Xenopus tropicalis anxa2 – Annexin

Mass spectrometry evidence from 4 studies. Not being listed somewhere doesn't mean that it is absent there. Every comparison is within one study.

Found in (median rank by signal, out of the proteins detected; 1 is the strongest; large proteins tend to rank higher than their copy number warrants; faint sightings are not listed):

toe tip [#13 of 2300 (1 study)]
toe tip with claw [#25 of 2100 (1 study)]
back skin [#39 of 2100 (1 study)]
stratum corneum [#88 of 290 (1 study)]
embryo [#540 of 1900 (1 study)]

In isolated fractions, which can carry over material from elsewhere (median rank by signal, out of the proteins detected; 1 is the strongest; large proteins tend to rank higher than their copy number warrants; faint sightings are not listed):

skin, stratum corneum [#64 of 1200 (1 study)]